== Oryza sativa Aspartic proteinase (RAP) ==

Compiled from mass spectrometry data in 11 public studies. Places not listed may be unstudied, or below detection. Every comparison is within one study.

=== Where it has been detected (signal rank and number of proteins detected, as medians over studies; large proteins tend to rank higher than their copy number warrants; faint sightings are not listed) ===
- leaf (Oryza sativa with Magnaporthe oryzae)  #120 of 2300 (1 study)
- seedling  #200 of 4200 (1 study)
- leaf  #560 of 6200 (7 studies, 250 to 1800)
- shoot  #770 of 4300 (1 study)
- shoot (Oryza sativa with Rhizoctonia solani)  #800 of 4300 (1 study)
- leaf (Oryza sativa with Schizotetranychus oryzae)  #320 of 510 (1 study)
- seed  #1200 of 6000 (1 study)
- cultured cells  #1300 of 1900 (1 study)

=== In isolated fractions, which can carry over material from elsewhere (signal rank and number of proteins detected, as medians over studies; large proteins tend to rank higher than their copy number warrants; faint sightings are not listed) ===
- shoot, extracellular vesicles (Oryza sativa with Rhizoctonia solani)  #430 of 3300 (1 study)
- shoot, extracellular vesicles  #770 of 3900 (1 study)

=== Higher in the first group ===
- Schizotetranychus oryzae infestation vs control, in leaves of greenhouse-grown Oryza sativa cv. Nipponbare plants: 2.2x (n=3)

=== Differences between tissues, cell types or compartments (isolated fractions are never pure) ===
- seed vs leaf, in Oryza sativa: 4.5x lower (n=3)